**N-Acetylcitrulline**

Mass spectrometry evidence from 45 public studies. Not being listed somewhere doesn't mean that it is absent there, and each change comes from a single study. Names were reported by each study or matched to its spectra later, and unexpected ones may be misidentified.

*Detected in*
blood plasma (Homo sapiens) [9 studies]
blood serum (Mus musculus) [6 studies]
urine (Homo sapiens) [3 studies]
cecal contents (Mus musculus) [3 studies]
blood plasma (Mus musculus) [3 studies]
feces (Mus musculus) [3 studies]
liver (Homo sapiens) [2 studies]
blood serum (Homo sapiens) [2 studies]
feces (Homo sapiens) [2 studies]
liver (Mus musculus) [2 studies]
spleen (Mus musculus) [2 studies]
bone marrow-derived macrophages (Mus musculus) [2 studies]
blood serum (Homo sapiens with Plasmodium falciparum) [1 study]
induced neurons (Homo sapiens) [1 study]
neutrophils (Homo sapiens) [1 study]
blood (Homo sapiens) [1 study]
A375 cells (Homo sapiens) [1 study]
A375-VR cells (Homo sapiens) [1 study]
cecal contents (Mus musculus with Clostridioides difficile) [1 study]
blood plasma (Mus musculus with Plasmodium chabaudi) [1 study]
duodenum (Mus musculus) [1 study]
colon (Mus musculus) [1 study]
cecum (Mus musculus with Escherichia coli) [1 study]
cecum (Mus musculus) [1 study]
spleen and lymph node CD8+ T cells (Mus musculus) [1 study]
kidney (Mus musculus) [1 study]
colon mucosa (Mus musculus) [1 study]
CAR-T cells (Mus musculus) [1 study]
stomach contents (Mus musculus) [1 study]
proximal small intestine contents (Mus musculus) [1 study]
mid small intestine contents (Mus musculus) [1 study]
distal small intestine contents (Mus musculus) [1 study]
colon contents (Mus musculus) [1 study]
bone marrow-derived macrophages (Mus musculus with Escherichia coli) [1 study]
rumen fluid (Ovis aries) [1 study]
liver (Rattus norvegicus) [1 study]
right ventricle (Rattus norvegicus) [1 study]
urine (Rattus norvegicus) [1 study]
blood plasma (Rattus norvegicus) [1 study]
feces (microbial community with Homo sapiens) [1 study]

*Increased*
serum of male C57BL/6 STAM-model mice at 4 weeks of age; STZ plus high-fat diet (STAM) vs control at 4 weeks of age: 1.6-fold (n=5)
serum of male C57BL/6 STAM-model mice at 7 weeks of age; STZ plus high-fat diet (STAM) vs control at 7 weeks of age: 2.2-fold (n=5)
serum of male C57BL/6 STAM-model mice at 10 weeks of age; STZ plus high-fat diet (STAM) vs control at 10 weeks of age: 1.8-fold (n=5)
bone marrow-derived macrophages from mice; killed Pseudomonas aeruginosa (4 h) vs untreated: 2.1-fold (n=4)
feces of mice; iron dextran infusion vs saline infusion: 2.4-fold (n=27)
feces of female C57BL/6J mice bearing subcutaneous tumors; high-cellulose purified diet vs low-fiber purified diet, both with anti-PD-1: 3.8-fold (n=6)
right ventricular free wall of adult male rats; monocrotaline with vehicle vs control: 2-fold (n=10)
spleen of mice; 7 Gy irradiation vs not irradiated, both saline-infused: 4.9-fold (n=4)
spleen of mice; 9 Gy irradiation vs not irradiated, both saline-infused: 5.1-fold (n=4)
spleen of mice; 10 Gy irradiation vs not irradiated, both saline-infused: 3.8-fold (n=4)
spleen of mice; 11 Gy irradiation vs not irradiated, both saline-infused: 4.5-fold (n=4); this study has 3 more such comparisons
spleen of aged C57BL/6 mice; HbbTh3/+ beta-thalassemia model vs wild type: 2.7-fold (n=9)

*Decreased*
plasma of female NZO/HILtJ mice; Plasmodium chabaudi infection vs uninfected: 1.6-fold (n=10)
serum of female C57BL/6J mice bearing subcutaneous tumors; low-fiber purified diet vs chow, both with anti-PD-1: 1.7-fold (n=8)
bone marrow-derived macrophages from tamoxifen-induced Cre RagA knockout mice; heat-killed E. coli (18 h) vs untreated, in RagA knockout: 2.1-fold (n=6)
bone marrow-derived macrophages differentiated in culture from mice; live E. coli (18 h) vs untreated, wild type: 2-fold (n=3)
bone marrow-derived macrophages differentiated in culture from mice; heat-killed E. coli (18 h) vs untreated, wild type: 2.2-fold (n=3)
cecal content of cefoperazone-treated adult C57BL/6 mice; 30 h after C. difficile challenge vs before challenge: 1.8-fold (n=7)
luminal contents of the distal small intestine of C57BL/6 mice; amoxicillin vs vehicle: 2.2-fold (n=6)
neutrophils isolated from human blood; severe vs mild COVID-19: 2.5-fold (n=26)